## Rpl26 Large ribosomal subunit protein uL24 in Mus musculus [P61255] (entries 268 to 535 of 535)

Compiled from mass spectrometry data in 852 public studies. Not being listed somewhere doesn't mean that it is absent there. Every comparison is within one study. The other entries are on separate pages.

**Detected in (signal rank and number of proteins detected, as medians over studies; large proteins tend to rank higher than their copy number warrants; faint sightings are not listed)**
NCU10K cells: #820 of 3600 (1 study)
brain: #970 of 5100 (43 studies, middle half 810 to 1300)
periodontal ligament: #310 of 500 (1 study)
intestine: #1100 of 6000 (4 studies, 280 to 1500)
late 1-cell embryo: #1000 of 5200 (2 studies, 950 to 1100)
extensor digitorum longus muscle: #830 of 3400 (2 studies, 470 to 1200)
round spermatids: #1100 of 6100 (2 studies, 960 to 1300)
cultured hippocampal neurons: #950 of 4400 (1 study)
skeletal muscle endothelial cells: #410 of 810 (1 study)
Renca cells: #440 of 920 (1 study)
cortical astrocytes: #1200 of 6500 (1 study)
peritoneal mast cells: #1000 of 4700 (1 study)
iKras PDAC cells: #1100 of 5100 (1 study)
spinal cord: #860 of 3300 (5 studies, 290 to 940)
muscle: #910 of 3500 (2 studies, 880 to 930)
cortical neurons (Mus musculus with West Nile virus): #1100 of 4800 (1 study)
muscle satellite cells: #800 of 2700 (1 study)
quadriceps muscle: #870 of 3100 (3 studies, 460 to 1500)
8-cell embryo: #770 of 2400 (3 studies, 690 to 850)
embryo head: #1400 of 7400 (1 study)
late 2-cell embryo: #1200 of 5200 (2 studies, 1200 to 1300)
tear fluid: #620 of 1300 (2 studies, 520 to 720)
visceral adipose tissue: #1400 of 6300 (2 studies, 1200 to 1600)
lung neutrophils: #1100 of 4000 (2 studies, 810 to 1400)
hippocampal graft (Homo sapiens with Mus musculus): #1500 of 7600 (1 study)
cerebral cortex: #1200 of 4500 (13 studies, middle half 1000 to 2100)
skin fibroblasts: #1300 of 5400 (1 study)
intestinal crypt (Paneth cell-enriched): #560 of 1000 (1 study)
frontal cortex: #1200 of 4200 (3 studies, 780 to 3200)
cortical cultures: #950 of 2700 (2 studies, 700 to 1200)
forebrain: #1300 of 4700 (2 studies)
lacrimal gland: #710 of 1500 (1 study)
liver sinusoidal endothelial cells: #1500 of 6500 (1 study)
colon epithelium (Mus musculus with Citrobacter rodentium): #1500 of 6300 (1 study)
hippocampus: #1200 of 4200 (40 studies, middle half 820 to 1600)
lens fiber cells: #910 of 2300 (1 study)
striatum: #1300 of 4700 (11 studies, middle half 790 to 1400)
cortico-hippocampal neurons: #1200 of 3800 (1 study)
prefrontal cortex: #1400 of 5600 (4 studies, 1100 to 2000)
cortex: #1100 of 3400 (2 studies, 860 to 1400)
spleen T cells: #1100 of 3300 (1 study)
triceps brachii muscle: #870 of 2000 (1 study)
activated T cells: #940 of 2300 (1 study)
medial prefrontal cortex: #980 of 2400 (1 study)
hippocampal slice culture: #850 of 1800 (1 study)
urine: #920 of 2000 (1 study)
ML-1 cells: #1700 of 7000 (1 study)
blood basophils: #1300 of 3700 (1 study)
nucleus accumbens: #1500 of 5400 (1 study)
back skin dermis: #930 of 1900 (1 study)
superior mesenteric artery: #1100 of 2400 (1 study)
thalamus: #2000 of 8800 (1 study)
cortical cultures (Mus musculus with Human alphaherpesvirus 1): #1400 of 4100 (1 study)
2-cell embryo: #850 of 1500 (1 study)
dorsal root ganglion macrophages: #960 of 1900 (1 study)
subcutaneous adipose tissue: #1800 of 6200 (2 studies, 1300 to 2300)
KP-1 cells: #1400 of 3600 (1 study)
1-cell embryo: #1000 of 2000 (2 studies, 930 to 1100)
synovial fluid: #1100 of 2000 (1 study)
dentate gyrus: #1500 of 3800 (2 studies, 410 to 2500)
ear dermis: #1100 of 2000 (1 study)
cerebrospinal fluid: #1100 of 2000 (2 studies, 830 to 1400)
type II pneumocytes: #980 of 1600 (1 study)
4-cell embryo: #1100 of 2000 (3 studies, 830 to 1300)
KPK cells: #1500 of 3700 (1 study)
heart infarct border zone: #1400 of 2900 (1 study)
B16-F10 cells: #2300 of 7400 (1 study)
mixed forebrain culture: #1600 of 3300 (1 study)
TtT/GF cells: #1200 of 2000 (1 study)
liver endothelial cells: #1800 of 4100 (1 study)
aortic root: #1400 of 2400 (1 study)
astrocytes: #2500 of 6800 (2 studies, 850 to 4100)
olfactory bulb: #1900 of 3600 (3 studies, 420 to 3400)
diaphragm: #2600 of 6100 (1 study)
corpus callosum: #2400 of 5100 (2 studies, 1900 to 2900)
rectus femoris muscle: #1800 of 2700 (1 study)
ventral tegmental area: #2200 of 3200 (1 study)
lung fibroblasts: #3500 of 7100 (1 study)

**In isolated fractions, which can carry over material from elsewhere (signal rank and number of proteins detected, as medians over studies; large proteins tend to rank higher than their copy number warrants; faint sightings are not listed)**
C2C12 cells, cytoplasm: #42 of 6900 (1 study)
hepatic stellate cells, cytosol: #51 of 3100 (1 study)
B16-F10 cells, protein aggregates: #34 of 1400 (1 study)
stem cells, chromatin: #64 of 4300 (1 study)
brain microvessels, microvascular fragments: #98 of 9100 (1 study)
mesothelial cells, cytosol: #68 of 4200 (1 study)
testis, 80S ribosomes: #41 of 1400 (1 study)
GT1-7 cells, light organelle pellet: #70 of 3500 (1 study)
embryonic stem cells, ribosome-associated proteins: #33 of 730 (1 study)
embryonic tissues, ribosomes: #30 of 570 (1 study)
neocortex, polysomes: #57 of 2000 (1 study)
small intestinal epithelial cells, cytosol: #92 of 4900 (1 study)
mesothelial cells, membranes: #100 of 6000 (1 study)
neocortex, 80S ribosomes: #64 of 2200 (1 study)
embryonic stem cells, mitotic chromosomes: #77 of 3100 (1 study)
MC3T3-E1 cells, matrix vesicles: #57 of 1600 (1 study)
GT1-7 cells, mitochondria: #83 of 3400 (1 study)
bone marrow-derived dendritic cells, phagosomes: #69 of 2300 (1 study)
C2C12 cells, nucleus: #120 of 5800 (1 study)
liver, nuclear extract: #130 of 6500 (1 study)
small intestinal epithelial cells, membranes: #120 of 6400 (1 study)
forebrain, ribosome-enriched fraction: #33 of 400 (1 study)
J774 macrophages, light membranes: #94 of 3100 (1 study)
bone marrow, cytoplasm: #160 of 7300 (1 study)
iKras PDAC cells, RNA-bound proteins (OOPS interface): #95 of 2200 (1 study)
RAW264.7 cells, exosomes: #60 of 790 (1 study)
hepatic stellate cells, membranes: #130 of 3900 (1 study)
pluripotent stem cells, chromatin: #180 of 5600 (1 study)
Neuro-2a cells, soluble fraction: #90 of 1300 (1 study)
embryonic stem cells, ribosome pellet: #75 of 730 (1 study)
leptotene/zygotene spermatocytes, chromatin: #120 of 1700 (1 study)
pachytene/diplotene/diakinesis spermatocytes, chromatin: #140 of 2000 (1 study)
frontal cortex, synaptosomes: #170 of 3000 (1 study)
heart left ventricle, soluble fraction: #210 of 3800 (1 study)
liver, post-nuclear supernatant: #210 of 3800 (1 study)
cortical neuron soma, soma: #260 of 5800 (1 study)
heart, decellularized extracellular matrix: #190 of 2600 (1 study)
iKras PDAC cells, OOPS organic phase: #190 of 2600 (1 study)
brain, pericentric heterochromatin: #210 of 2800 (1 study)
lens, membranes: #74 of 330 (1 study)
embryonic stem cells, cytosol: #240 of 3300 (1 study)
T-cell blasts, exosomes: #240 of 3100 (1 study)
kidney, nuclear extract: #360 of 7200 (1 study)
bone marrow neutrophils, neutrophil extracellular traps: #290 of 4600 (1 study)
cytotoxic T cells, culture medium: #140 of 1000 (1 study)
brain, extracellular vesicles: #210 of 2300 (2 studies, 190 to 240)
macrophages, ribosomes: #170 of 1400 (1 study)
lung, nuclear extract: #390 of 7400 (1 study)
brown adipocytes, mitochondria: #260 of 3200 (1 study)
brain, nucleus: #260 of 3100 (1 study)
pancreas, extracellular matrix-enriched fraction: #170 of 1200 (1 study)
liver, nucleus: #250 of 2800 (1 study)
retina photoreceptor segments, photoreceptor segments: #270 of 3000 (1 study)
cancer-associated fibroblasts, culture medium: #290 of 3400 (1 study)
induced regulatory T cells, cell surface: #240 of 2400 (1 study)
liver, mitochondria: #240 of 2300 (4 studies, 18 to 370)
skeletal muscle, insoluble fraction: #210 of 1800 (1 study)
tail tendon, soluble fraction: #260 of 2600 (1 study)
cytotoxic T cells, extracellular vesicles: #200 of 1500 (1 study)
bone marrow, membranes: #480 of 8500 (1 study)
embryonic stem cells, nucleus: #360 of 4200 (3 studies, 100 to 620)
Neuro-2a cells, insoluble fraction: #170 of 800 (1 study)
cerebral cortex, cytosol: #560 of 8200 (1 study)
retina outer nuclear layer, outer nuclear layer: #350 of 3200 (1 study)
Engelbreth-Holm-Swarm sarcoma, extracellular matrix: #250 of 1600 (1 study)
embryonic stem cells, chromatin: #380 of 3500 (4 studies, 170 to 520)
inferior colliculus, synaptosome-enriched P2 fraction: #440 of 4700 (1 study)
4T1 cells, extracellular vesicles: #220 of 1100 (1 study)
bone marrow neutrophils, neutrophil extracellular traps (Mus musculus with SFTS virus): #440 of 4200 (1 study)
liver, pericentric heterochromatin: #320 of 2100 (1 study)
C2C12 myotubes, culture medium: #240 of 1200 (1 study)
embryonic fibroblasts, chromatin gradient fraction 5: #170 of 570 (1 study)
liver, membranes: #430 of 3500 (1 study)
embryonic fibroblasts, chromatin gradient fraction 3: #230 of 990 (1 study)
hippocampus, P2 membrane fraction: #400 of 2900 (1 study)
tail tendon, high salt/SDS extract: #260 of 1100 (1 study)
dental epithelium, nucleus: #340 of 2000 (1 study)
embryonic fibroblasts, membranes: #480 of 3700 (1 study)
MH-S cells, extracellular vesicles: #520 of 4300 (1 study)
cortical neurons, membranes: #350 of 1900 (1 study)
embryonic stem cells, acid-extracted histones: #280 of 1200 (1 study)
adipocytes, extracellular vesicles: #340 of 1800 (1 study)
embryonic fibroblasts, chromatin gradient fraction 2: #360 of 1900 (1 study)
hippocampus, cytosol: #740 of 7800 (1 study)
skeletal muscle, soluble fraction: #470 of 3100 (1 study)
heart, membranes: #440 of 2700 (1 study)
splenic dendritic cells, intracellular compartment: #350 of 1500 (1 study)
hippocampus, synaptosomes: #510 of 3100 (3 studies, 400 to 1100)
E0771 LM2 cells, plasma membrane: #540 of 3300 (1 study)
pancreas, soluble fraction: #590 of 4000 (1 study)
T-cell blasts, T-cell immunological synaptosomes: #540 of 3300 (1 study)
spinal cord, insoluble fraction: #600 of 3800 (1 study)
embryonic stem cells, nuclear extract: #570 of 3200 (2 studies, 540 to 600)
liver, extracellular matrix: #550 of 2800 (1 study)
SCLC cells, extracellular vesicles: #500 of 2300 (1 study)
hippocampus, autophagic vesicles: #490 of 1800 (1 study)
primary hepatocytes, insoluble fraction: #540 of 2200 (1 study)
heart, mitochondria: #570 of 2400 (2 studies, 450 to 690)
liver, cytoplasm: #960 of 6600 (1 study)
embryonic fibroblasts, chromatin gradient fraction 4: #540 of 1900 (1 study)
spleen, integral membranes: #610 of 2200 (1 study)
cerebral cortex, synaptosomes: #1200 of 8100 (1 study)
intestinal organoids, mitochondria: #710 of 2700 (1 study)
retina, membranes: #920 of 4200 (1 study)
dermal microvascular endothelial cells, extracellular vesicles: #820 of 3300 (1 study)
brain endothelial cells, extracellular vesicles: #1000 of 4900 (1 study)
epiblast stem cells, chromatin: #970 of 4000 (1 study)
RAW264.7 cells, phagosomes: #830 of 2800 (1 study)
striatum, synaptosomes: #1400 of 7800 (1 study)
early differentiated embryonic stem cells, chromatin: #1100 of 4200 (1 study)
astrocytes, culture medium: #990 of 3400 (1 study)
brown adipose tissue, mitochondria: #1300 of 4300 (1 study)
gonadal white adipocytes, culture medium: #1800 of 6900 (1 study)

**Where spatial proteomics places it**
60s ribosomal subunit: E14TG2a cells
60S ribosome: E14TG2a cells

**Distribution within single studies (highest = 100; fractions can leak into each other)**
liver 100, kidney 72, spleen 71, skeletal muscle 66, down to lung 29
liver 100, kidney 55, brain 26
thymus 100, spleen 78, lung 52, kidney 15
blastocyst 100, morula 75, 8-cell embryo 39, MII oocytes 30, down to late 2-cell embryo 20
liver 100, kidney 54, brain 36
bone marrow 100, spleen 81, liver 48, small intestine 45, down to lung 12
paw skin 100, dorsal root ganglion 94, dorsal spinal cord 27, sciatic nerve 17
fractions of neural stem cells: cytosol 100, whole 55, nucleus 20
fractions of 4T1 cells: small extracellular vesicles 100, 2800 g pellet 91, large extracellular vesicles 53, blebbisomes 12, down to motile vesicles 2

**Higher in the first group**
8-cell embryo vs 4-cell embryo [mouse oocytes and preimplantation embryos]: 1.7x (n=3)
high-fat diet vs normal chow diet [aorta arch of adult male Ldlr-/- mice]: 2.2x (n=5)
angiotensin II infusion vs saline [aorta segments of adult male Ldlr-/- mice]: 1.5x (n=48)
LPS + IL-4 stimulation vs naive [primary B cells from mouse lymph nodes, activated in culture]: 3x (n=3)
activated vs naive [primary B cells from mouse lymph nodes]: 2.3x (n=3)
LPS and IL-4 (24 h) vs naive [CD19+ B cells sorted from lymph nodes of adult C57BL/6 mice]: 2.3x (n=3)
anti-CD40 (40 h) vs naive [B cells purified from lymph nodes of adult C57BL/6 mice]: 2.3x (n=3)
anti-CD40 + IL-4 (40 h) vs naive [B cells purified from lymph nodes of adult C57BL/6 mice]: 3.4x (n=3)
anti-IgM (40 h) vs naive [B cells purified from lymph nodes of adult C57BL/6 mice]: 2.9x (n=3)
anti-IgM + anti-CD40 (40 h) vs naive [B cells purified from lymph nodes of adult C57BL/6 mice]: 3.1x (n=3); this study has 2 more such comparisons
24 h anti-CD3/CD28 activation vs resting, wild type [naive CD4 T cells sorted from lymph nodes of mice]: 1.7x (n=3)
cycloheximide (9 h) vs untreated (9 h) [cultured early preimplantation embryos of mice]: 1.9x (n=2)
RAPIDASH eluate vs sucrose cushion pellet [ribosome-associated proteins enriched by RAPIDASH from mouse E14 embryonic stem cells vs ribosome-containing sucrose cushion pellet from mouse E14 embryonic stem cells]: 2x (n=3)
RDEB vs wild type, 3-4 weeks old [forepaws of mice]: 1.8x (n=3)
medium from Atg7 knockout adipocytes vs medium from wild type adipocytes, both on high-fat diet [medium conditioned for 24 h by gonadal white adipose tissue adipocytes from high-fat-diet-fed mice]: 1.9x (n=4)
heterozygous Chchd10 mutant knock-in vs wild type [heart tissue of mice]: 1.4x (n=4)
Pam3CSK4 (100 ng/mL, 6 h) vs untreated [immortalized bone-marrow-derived macrophages from mice]: 2.6x (n=3)
extracellular Kdo2-lipid A (1 ng/mL, 24 h) vs untreated [immortalized bone-marrow-derived macrophages from mice]: 2.2x (n=3)
transfected Kdo2-lipid A (1 ng/mL, 24 h) vs untreated [immortalized bone-marrow-derived macrophages from mice]: 2.9x (n=3)
Pam3CSK4 priming then transfected Kdo2-lipid A vs untreated [immortalized bone-marrow-derived macrophages from mice]: 3.2x (n=3)
Pam3CSK4 priming then transfected lipid IVa vs untreated [immortalized bone-marrow-derived macrophages from mice]: 2.9x (n=3)
wild-type Citrobacter rodentium infection vs uninfected [intestinal epithelial cells isolated from the colon of mice]: 1.3x (n=2)
IgE and IL-33 vs untreated [cultured primary mouse mast cells]: 1.8x (n=4)
IgE, IL-4 and IL-33 vs untreated [cultured primary mouse mast cells]: 1.9x (n=4)
APP NL-G-F knock-in vs wild type, 12 months old [CD11b-positive microglia isolated from cerebrum of mice]: 1.6x (n=3)
morula vs 8-cell embryo [mouse oocytes and pre-implantation embryos, zona pellucida removed]: 4.8x (n=2)
morula vs 8-cell embryo [mouse oocytes and preimplantation embryos]: 1.8x (n=3)
24 h activation with anti-CD3/CD28 vs resting, young mice [naive CD4+ T cells purified from spleens of mice]: 1.9x (n=3)
cycloheximide vs control [mouse NIH/3T3 fibroblasts]: 2x (n=4)
high-fat diet in low responders vs control diet [visceral white adipose tissue of adult male C57BL/6 mice]: 1.9x (n=6)

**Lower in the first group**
trametinib plus nintedanib (7 days) vs untreated [secreted proteins in concentrated culture supernatant of mouse 9091 pancreatic cancer cells]: 1.5x (n=3)
MYCi361 vs untreated, both activated [primary B cells from mouse lymph nodes]: 1.5x (n=3)
4 weeks vs 1 week of age [brain of C57BL/6J mice]: 1.8x (n=9)
12 weeks high-fat diet vs chow diet, in wild type [brown adipose tissue of mice]: 1.5x (n=4)
insulin glargine vs vehicle, in Atm knockout [cerebellum of adult mice]: 1.9x (n=3)
2i + LIF medium vs serum + LIF medium [chromatin purified by SPACE from 46C mouse embryonic stem cells]: 2x (n=2)
day 4 neutrophils vs day 0 progenitors, control cells [neutrophils differentiated from mouse Hoxb8 cells for 4 days vs mouse Hoxb8 cell-derived progenitors, before differentiation]: 2.7x (n=3)
K6W-Ub transgenic vs wild type, at postnatal day 1 [whole lenses of postnatal day 1 C57BL/6J mice]: 1.3x (n=3)
postnatal day 30 vs postnatal day 1, wild type [whole lenses of postnatal day 30 C57BL/6J mice vs whole lenses of postnatal day 1 C57BL/6J mice]: 1.4x (n=3)
32 °C vs 37 °C, both in 350 mOsm/l medium [quiescent primary lung fibroblasts from mice, grown to confluence in culture]: 1.6x (n=2)
day 21 vs day 7 of osteogenic differentiation [matrix vesicles isolated from extracellular matrix of MC3T3-E1 mouse osteoblast cultures]: 4.2x (n=3)
E15.5 vs E14 [neocortex lysate of CD-1 mice]: 1.9x (n=3)
Maea conditional knockout (Vav1-Cre) vs wild type [sorted blood reticulocytes of mice]: 1.4x (n=2)

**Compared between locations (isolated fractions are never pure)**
MoVes vs small EVs [extracellular vesicles from mouse 4T1 breast cancer cells]: 48x lower (n=3)
MoVes vs large EVs [extracellular vesicles from mouse 4T1 breast cancer cells]: 33x lower (n=3)
brain capillary fraction vs whole brain lysate [Mus musculus]: 1.8x higher (n=4)
isolated brain endothelial cells vs full brain tissue [Mus musculus]: 2.3x higher (n=4)
dorsal spinal cord vs dorsal root ganglia [Mus musculus]: 3.4x lower (n=6)
kidney vs brain [Mus musculus]: 2.1x higher (n=2)
kidney vs brain [Mus musculus]: 1.5x higher (n=2)
kidney vs liver, ZT4 [Mus musculus nuclear extract]: 2.4x lower (n=3)
kidney vs liver, ZT7 [Mus musculus nuclear extract]: 4.5x lower (n=3)
left atrium vs left ventricle [heart tissue of mice]: 1.6x lower (n=3)
liver vs kidney [Mus musculus]: 1.4x higher (n=4)
liver vs brain [Mus musculus]: 3.8x higher (n=2)
liver vs brain [Mus musculus]: 2.8x higher (n=2)
lung vs kidney [Mus musculus]: 2.9x higher (n=3)
lung vs liver [Mus musculus membranes]: 1.7x lower (n=3)
lung vs liver, ZT7 [Mus musculus nuclear extract]: 7x lower (n=3)
nucleus vs whole cell input [mouse neural stem cells]: 2.8x lower (n=4)
nucleus vs cytosol [mouse neural stem cells]: 5x lower (n=4)
sorted mast cells vs total peritoneal exudate cells [Mus musculus]: 2.6x lower (n=6)
TIS vs parental cell lysate [Mus musculus T-cell blasts]: 3.6x lower (n=3)
exosomes vs parental cell lysate [Mus musculus T-cell blasts]: 2.1x lower (n=3)

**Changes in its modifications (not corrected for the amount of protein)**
S23 phosphorylation (P61255): MEK inhibitor vs DMSO [mouse Ba/F3 pro-B cells expressing JAK2 V617F]: quantified only in DMSO (n=4)
S32 phosphorylation (P61255): HBSS starvation (1 h) vs fed DMEM, in ULK1-re-expressing cells [ULK1/ULK2 double knockout mouse embryonic fibroblasts]: 2.6x lower (n=5)